# Plasmodium falciparum PF3D7_1404200 – Uncharacterized protein

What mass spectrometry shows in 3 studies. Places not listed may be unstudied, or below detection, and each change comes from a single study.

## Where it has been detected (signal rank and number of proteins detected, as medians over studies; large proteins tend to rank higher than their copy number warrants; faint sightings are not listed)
stage V gametocytes | rank 790 of 2300 (1 study)
cultured cells | rank 1800 of 4100 (1 study)
gametocytes | rank 2900 of 4700 (1 study)

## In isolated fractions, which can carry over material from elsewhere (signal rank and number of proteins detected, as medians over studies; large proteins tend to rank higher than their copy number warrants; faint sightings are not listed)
gametocytes, 25-35% sucrose fraction | rank 66 of 1600 (1 study)
gametocytes, 35-45% sucrose fraction | rank 290 of 1700 (1 study)
gametocytes, 45-60% sucrose fraction | rank 500 of 1700 (1 study)

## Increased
DPL deletion vs wild type, day 6 [Plasmodium falciparum IGP2 gametocytes in cultured human red blood cells]: 1.7x (n=4)

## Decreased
GID1 knockout vs wild type [Plasmodium falciparum parasites in cultured human red blood cells, whole cell lysate]: 3.5x (n=5)
GID2 knockout vs wild type [Plasmodium falciparum parasites in cultured human red blood cells, whole cell lysate]: 12x (n=5)